# MACROH2A1 Core histone macro-H2A.1, Homo sapiens (entries 1 to 260 of 1302)

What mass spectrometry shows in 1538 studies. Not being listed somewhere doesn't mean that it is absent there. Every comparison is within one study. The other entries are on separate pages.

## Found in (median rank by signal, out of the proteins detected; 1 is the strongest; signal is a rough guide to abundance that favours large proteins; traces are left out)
- NCI-H660 cells; no. 3 of 9500 (1 study)
- AML blasts; no. 42 of 5800 (2 studies, 25 to 59)
- mobilized peripheral blood CD34+ cells; no. 51 of 8300 (1 study)
- Flp-In T-REx 293 cells; no. 53 of 8300 (1 study)
- skin tumor; no. 34 of 3500 (2 studies, 23 to 46)
- patient-derived tumoroids; no. 48 of 6600 (1 study)
- peripheral blood AML blasts; no. 45 of 5500 (1 study)
- medulloblastoma tumor; no. 61 of 8300 (1 study)
- leukemic stem/progenitor cells; no. 61 of 7800 (1 study)
- prostate cancer organoids; no. 61 of 7100 (1 study)
- peripheral blood leukemia cells; no. 55 of 5600 (3 studies, 52 to 64)
- intermediate monocytes; no. 48 of 4100 (1 study)
- neurons; no. 60 of 5800 (1 study)
- D283 Med cells; no. 79 of 9600 (1 study)
- CD34+ hematopoietic stem/progenitor cells; no. 68 of 7000 (1 study)
- articular chondrocytes; no. 72 of 7200 (1 study)
- LGG275 astrocytoma cells; no. 66 of 5300 (1 study)
- brain organoids (Homo sapiens with Oropouche virus); no. 67 of 5200 (1 study)
- Merkel cell carcinoma xenograft tumor (Homo sapiens with Mus musculus); no. 98 of 11000 (1 study)
- double-positive cells; no. 72 of 5800 (1 study)
- TT cells; no. 86 of 8100 (1 study)
- kidney organoids; no. 60 of 3800 (2 studies, 19 to 100)
- diffuse intrinsic pontine glioma cells; no. 50 of 2600 (1 study)
- KCNR cells; no. 95 of 8700 (1 study)
- CD4+CCR6+ T cells; no. 72 of 5000 (1 study)
- naive T cells; no. 76 of 5400 (1 study)
- ME-1 cells; no. 79 of 5800 (1 study)
- N/TERT-1 keratinocytes; no. 87 of 6900 (1 study)
- iPSC-derived cardiac cells; no. 89 of 6800 (1 study)
- CD34+ bone marrow cells; no. 70 of 4100 (1 study)
- peripheral blood leukocytes; no. 70 of 4100 (1 study)
- memory T cells; no. 87 of 5500 (1 study)
- pluripotent stem cell-derived neurons; no. 75 of 4100 (1 study)
- ventricular zone; no. 60 of 2600 (1 study)
- Purkinje cells; no. 69 of 3400 (1 study)
- VL-17A cells; no. 95 of 6100 (1 study)
- retina; no. 78 of 4100 (2 studies, 58 to 98)
- cortical plate; no. 62 of 2600 (1 study)
- CD4+ T cells; no. 64 of 2700 (5 studies, 36 to 370)
- CuFi-5 cells; no. 75 of 3700 (1 study)
- metastatic pancreatic ductal adenocarcinoma tumor; no. 100 of 7000 (1 study)
- thymus; no. 70 of 3100 (1 study)
- pancreatic cancer cells; no. 100 of 6300 (3 studies, 60 to 620)
- cardiac microtissue; no. 75 of 3300 (1 study)
- proximal tubular epithelial cells; no. 100 of 6400 (1 study)
- teratoma; no. 77 of 3400 (1 study)
- monocytes (Homo sapiens with Zika virus); no. 73 of 2800 (1 study)
- RCC4 cells; no. 110 of 6300 (1 study)
- HEK293T cells (Homo sapiens with Severe acute respiratory syndrome coronavirus 2); no. 110 of 5200 (1 study)
- conventional CD4+ T cells; no. 80 of 3000 (1 study)
- MAST109 cells; no. 140 of 8700 (1 study)
- craniopharyngioma; no. 89 of 3600 (1 study)
- OVSAHO cells; no. 110 of 5000 (1 study)
- iPSC-derived dopaminergic neurons; no. 140 of 8800 (1 study)
- hESC-derived organoids; no. 130 of 7200 (1 study)
- pheochromocytoma cells; no. 95 of 3600 (1 study)
- liver metastasis; no. 130 of 7000 (1 study)
- OV231 cells; no. 140 of 7200 (1 study)
- regulatory T cells; no. 92 of 3100 (1 study)
- SK-N-BE(2)-C cells; no. 110 of 4700 (1 study)
- telencephalic organoids; no. 130 of 5900 (1 study)
- Calu-3 cells; no. 150 of 7400 (2 studies, 110 to 190)
- gastric tumor tissue immune cells; no. 71 of 1600 (1 study)
- CD3+ T cells; no. 98 of 3100 (1 study)
- induced regulatory T cells; no. 100 of 3500 (1 study)
- iPSC-derived astrocytes; no. 150 of 6800 (4 studies, 94 to 430)
- cortical organoids; no. 120 of 4800 (5 studies, 93 to 760)
- lung airway cells; no. 71 of 1500 (1 study)
- SW1463 cells; no. 170 of 8600 (1 study)
- endometrial organoids; no. 60 of 1100 (1 study)
- LS1034 cells; no. 160 of 7900 (1 study)
- iPSC-derived neural cells; no. 170 of 8300 (1 study)
- dentate gyrus; no. 130 of 4900 (1 study)
- COR-L24 cells; no. 170 of 8500 (1 study)
- CHP-212 cells; no. 84 of 1900 (1 study)
- QBI-293 cells; no. 160 of 7000 (1 study)
- CD8+ CAR-T cells; no. 160 of 6400 (1 study)
- P12-ICHIKAWA cells; no. 110 of 3300 (1 study)
- iPSC-derived neurons; no. 160 of 6800 (6 studies, 16 to 430)
- differentiated neurons; no. 120 of 3200 (1 study)
- low-grade serous ovarian carcinoma cell lines; no. 150 of 5500 (1 study)
- THP-1 cells (Homo sapiens with Semliki Forest virus); no. 140 of 4900 (1 study)
- vertebra bone marrow; no. 150 of 5400 (1 study)
- gastric tumor tissue; no. 80 of 1500 (1 study)
- bone marrow leukemic blasts; no. 97 of 2200 (1 study)
- neural progenitor cells; no. 160 of 5700 (5 studies, 82 to 230)
- H441 cells; no. 180 of 7600 (3 studies, 120 to 220)
- SH-SY5Y cells; no. 180 of 7100 (16 studies, middle half 160 to 320)
- SKM-1 cells; no. 160 of 6000 (1 study)
- H460 cells; no. 150 of 4800 (2 studies, 110 to 180)
- cerebral organoids; no. 160 of 5700 (8 studies, middle half 110 to 220)
- blood neutrophils; no. 130 of 3500 (10 studies, middle half 99 to 160)
- PEER cells; no. 130 of 3400 (1 study)
- JHOC-5 cells; no. 180 of 6900 (2 studies)
- HEL92.1.7 cells; no. 170 of 5800 (1 study)
- stem cell-derived islets; no. 150 of 4700 (1 study)
- umbilical cord blood; no. 100 of 2200 (1 study)
- NBL-S cells; no. 140 of 3900 (1 study)
- BE(2)-C cells; no. 160 of 5400 (2 studies, 40 to 290)
- T-ALL cells; no. 150 of 4800 (2 studies, 63 to 240)
- chronic lymphocytic leukemia cells; no. 140 of 3800 (3 studies, 74 to 690)
- LOUCY cells; no. 140 of 3600 (1 study)
- colorectal adenoma; no. 160 of 5200 (2 studies, 120 to 210)
- patient-derived glioblastoma cells; no. 140 of 4100 (1 study)
- PSN1 cells; no. 220 of 8900 (1 study)
- spleen; no. 130 of 3200 (1 study)
- monocytes; no. 130 of 2900 (4 studies, 77 to 350)
- cortical neurons; no. 110 of 2200 (1 study)
- iPSC-derived cardioids; no. 160 of 4600 (1 study)
- brainstem organoids; no. 130 of 3000 (1 study)
- H4 cells; no. 170 of 5100 (1 study)
- EOL-1 cells; no. 180 of 5900 (1 study)
- IGROV1 cells; no. 170 of 5200 (1 study)
- RS4;11 cells; no. 180 of 5800 (1 study)
- iPSC-derived microglia; no. 190 of 6500 (3 studies, 190 to 230)
- epidermal keratinocytes; no. 130 of 2900 (3 studies, 59 to 420)
- low-grade serous ovarian cancer cells; no. 140 of 3400 (1 study)
- Mast97 cells; no. 220 of 8700 (1 study)
- nasal epithelium ALI culture; no. 160 of 4300 (1 study)
- SW480 and SW620 cells; no. 150 of 3700 (1 study)
- temporal artery; no. 160 of 4200 (1 study)
- lateral ganglionic eminence; no. 68 of 770 (1 study)
- MEG-01 cells; no. 210 of 7300 (2 studies, 130 to 290)
- HBEC3-KT cells; no. 170 of 4600 (1 study)
- OMM2.3 cells; no. 140 of 3300 (1 study)
- OCI-AML5 cells; no. 190 of 5900 (1 study)
- endometrium; no. 160 of 4000 (1 study)
- AGS cells; no. 180 of 5300 (3 studies, 160 to 200)
- UT-7 cells; no. 190 of 5900 (1 study)
- iPSC-derived macrophages; no. 170 of 4500 (4 studies, 93 to 200)
- microglia; no. 210 of 7200 (1 study)
- medial ganglionic eminence; no. 69 of 760 (1 study)
- intestinal organoid monolayers (Homo sapiens with microbial community); no. 200 of 6300 (1 study)
- Panc 10.05 cells; no. 190 of 5500 (1 study)
- LNCaP AI cells; no. 210 of 6700 (1 study)
- white blood cells; no. 120 of 2100 (2 studies, 110 to 130)
- peripheral blood mononuclear cells; no. 200 of 5900 (5 studies, 82 to 390)
- nasal epithelium ALI culture (Homo sapiens with Severe acute respiratory syndrome coronavirus 2); no. 170 of 4300 (1 study)
- acute myeloid leukemia cells; no. 170 of 4300 (1 study)
- PLB-985 cells; no. 200 of 5900 (1 study)
- cardiac endothelial cells; no. 240 of 8400 (1 study)
- Calu-3 cells (Homo sapiens with Severe acute respiratory syndrome coronavirus 2); no. 230 of 7400 (4 studies, 160 to 390)
- CCRF-CEM cells; no. 160 of 3600 (1 study)
- LM3 cells; no. 190 of 5300 (1 study)
- ML-2 cells; no. 200 of 5800 (1 study)
- KURAMOCHI cells; no. 190 of 5100 (1 study)
- THP-1 cells; no. 180 of 4600 (18 studies, middle half 150 to 260)
- KG-1 cells; no. 210 of 6000 (1 study)
- tumor; no. 220 of 6200 (1 study)
- THP-1 macrophages; no. 190 of 4800 (10 studies, middle half 150 to 310)
- SK-N-BE(2) cells (Homo sapiens with Human alphaherpesvirus 3); no. 210 of 5600 (1 study)
- anterior lens capsule; no. 200 of 5500 (1 study)
- glioma stem cells; no. 200 of 5300 (2 studies, 77 to 330)
- KG-1a cells; no. 210 of 6000 (1 study)
- IMR-32 cells; no. 160 of 3200 (1 study)
- gastric cancer cell lines; no. 240 of 7500 (1 study)
- iPSC-derived retinal pigment epithelium; no. 240 of 7600 (1 study)
- PEO1 cells; no. 220 of 6300 (1 study)
- iPSC-derived podocytes; no. 160 of 3400 (1 study)
- glioblastoma stem cells; no. 150 of 2900 (2 studies, 68 to 240)
- HD-MB03 cells; no. 190 of 4300 (2 studies, 110 to 270)
- lung endothelial cells; no. 260 of 8500 (1 study)
- breast tumor; no. 160 of 3200 (9 studies, middle half 110 to 200)
- 3D bone model; no. 160 of 3300 (1 study)
- CaOV3 cells; no. 200 of 5000 (1 study)
- 293T cells (Homo sapiens with Severe acute respiratory syndrome coronavirus 2); no. 250 of 7600 (1 study)
- OKF6/TERT1 cells; no. 190 of 4100 (1 study)
- cerebellum; no. 180 of 3700 (4 studies, 140 to 250)
- endothelial colony forming cells; no. 270 of 8300 (1 study)
- placental villi (Homo sapiens with Zika virus); no. 170 of 3200 (1 study)
- lung adenocarcinoma cells; no. 220 of 5600 (3 studies, 120 to 290)
- skin mast cells; no. 160 of 2900 (1 study)
- ovarian carcinoma; no. 200 of 4400 (1 study)
- iPSC-derived midbrain progenitor cells; no. 240 of 6700 (1 study)
- glioblastoma tumor; no. 170 of 3100 (1 study)
- kidney endothelial cells; no. 280 of 8500 (1 study)
- iPSC-derived cardiomyocytes; no. 200 of 4600 (8 studies, middle half 190 to 240)
- SIG-M5 cells; no. 230 of 5800 (1 study)
- placental villi; no. 170 of 3200 (1 study)
- lentoid bodies; no. 280 of 8700 (1 study)
- PNT1A cells; no. 220 of 5300 (1 study)
- enteroids; no. 240 of 6300 (1 study)
- blood outgrowth endothelial cells; no. 280 of 8300 (1 study)
- PL-21 cells; no. 230 of 5700 (1 study)
- Jurkat cells; no. 230 of 5600 (19 studies, middle half 190 to 430)
- ovary; no. 180 of 3600 (2 studies, 34 to 340)
- occipital artery; no. 200 of 4200 (1 study)
- liver endothelial cells; no. 280 of 8400 (1 study)
- HEK293 Flp-In cells; no. 280 of 8400 (1 study)
- NIH:OVCAR-3 cells; no. 220 of 4900 (1 study)
- intracellular in epithelial cells (Pseudomonas aeruginosa with Homo sapiens); no. 200 of 4200 (1 study)
- brain endothelial cells; no. 290 of 8500 (1 study)
- pancreatic neuroendocrine neoplasm; no. 260 of 7000 (1 study)
- neutrophils; no. 170 of 2900 (5 studies, 130 to 390)
- olfactory mucosa; no. 180 of 3300 (1 study)
- adipose tissue mast cells; no. 170 of 3000 (1 study)
- ovarian tumor; no. 270 of 7300 (3 studies, 200 to 980)
- 22Rv1 cells; no. 230 of 5100 (9 studies, middle half 150 to 300)
- differentiated SH-SY5Y cells; no. 120 of 1300 (1 study)
- HEK293 cells; no. 240 of 5500 (43 studies, middle half 160 to 350)
- pelvis bone marrow; no. 240 of 5500 (1 study)
- EA.hy926 cells; no. 290 of 7900 (2 studies, 210 to 370)
- THP-1 macrophages (Homo sapiens with Vaccinia virus); no. 280 of 7200 (1 study)
- striatum; no. 95 of 840 (1 study)
- MCF10A cells; no. 190 of 3400 (11 studies, middle half 140 to 310)
- monocyte-derived macrophages; no. 210 of 3900 (10 studies, middle half 150 to 300)
- A549-hACE2 cells; no. 270 of 6700 (1 study)
- oral squamous cell carcinoma; no. 230 of 4600 (1 study)
- lymph node; no. 150 of 2000 (1 study)
- pancreatic islets; no. 230 of 4700 (3 studies, 17 to 760)
- JeKo-1 cells; no. 250 of 5500 (1 study)
- dermal microvascular endothelial cells; no. 280 of 6700 (2 studies, 220 to 340)
- HEL cells; no. 250 of 5500 (1 study)
- frontal lobe; no. 190 of 3000 (1 study)
- A2780 cells; no. 300 of 7300 (3 studies, 200 to 430)
- embryo; no. 120 of 1200 (1 study)
- choroid plexus organoids; no. 270 of 6300 (1 study)
- skin-derived mast cells; no. 220 of 4100 (1 study)
- MOLT-16 cells; no. 200 of 3400 (1 study)
- RMG-1 cells; no. 180 of 2500 (1 study)
- NB1 cells; no. 320 of 8300 (2 studies, 240 to 400)
- cerebellar white matter; no. 100 of 890 (1 study)
- bone marrow plasma cells; no. 250 of 4900 (2 studies, 180 to 320)
- BT-20 cells; no. 320 of 8100 (1 study)
- A549-hACE2 cells (Homo sapiens with Severe acute respiratory syndrome coronavirus 2); no. 290 of 6700 (1 study)
- prostate cancer cells; no. 240 of 4500 (4 studies, 23 to 790)
- SET-2 cells; no. 280 of 5900 (1 study)
- Caco-2 cells; no. 280 of 6000 (4 studies, 190 to 4100)
- LNCaP cells; no. 250 of 5000 (8 studies, middle half 110 to 1200)
- SK-N-SH cells (Homo sapiens with Severe acute respiratory syndrome coronavirus 2); no. 240 of 4600 (1 study)
- stratum corneum; no. 210 of 3500 (1 study)
- paraganglioma; no. 210 of 3500 (1 study)
- iPSC-derived neuronal cells; no. 310 of 7600 (1 study)
- air-liquid interface bronchial epithelial cultures (Homo sapiens with Rhinovirus C); no. 160 of 1900 (1 study)
- sonicate fluid; no. 190 of 2700 (1 study)
- thrombus; no. 170 of 2300 (1 study)
- SKOV3-IP1 cells; no. 290 of 6300 (1 study)
- fibroblasts (Homo sapiens with Human betaherpesvirus 5); no. 300 of 6900 (1 study)
- induced neurons; no. 280 of 5900 (5 studies, 55 to 1700)
- pelvis; no. 270 of 5400 (1 study)
- rectal cancer; no. 230 of 4000 (1 study)
- HT-29 cells; no. 310 of 7100 (6 studies, 18 to 1600)
- BPH1 cells; no. 150 of 1600 (1 study)
- ARPE-19 cells; no. 300 of 6600 (2 studies, 230 to 370)
- exocrine pancreas; no. 280 of 5800 (2 studies, 81 to 480)
- T-REx-293 cells; no. 310 of 7100 (2 studies, 230 to 390)
- HSB-2 cells; no. 220 of 3300 (1 study)
- Flp-In 293 cells; no. 330 of 7700 (1 study)
- T24 cells; no. 290 of 5700 (3 studies, 200 to 890)
- SK-MEL-2 cells; no. 340 of 8000 (1 study)
- KBM-7 cells; no. 330 of 7500 (1 study)
- AC16 cells (Homo sapiens with Severe acute respiratory syndrome coronavirus 2); no. 250 of 4400 (1 study)
- limbal epithelial stem cells; no. 250 of 4100 (1 study)
- HSC-6 cells; no. 220 of 3200 (1 study)
- gastric tumor stroma; no. 150 of 1500 (1 study)
- VCaP cells; no. 310 of 6300 (2 studies, 150 to 470)
- MM.1S cells; no. 290 of 5600 (8 studies, middle half 160 to 470)
- maternal-fetal contact region; no. 140 of 1200 (1 study)
- K029A cells; no. 320 of 6600 (1 study)
- T47D cells; no. 270 of 4800 (7 studies, 120 to 1000)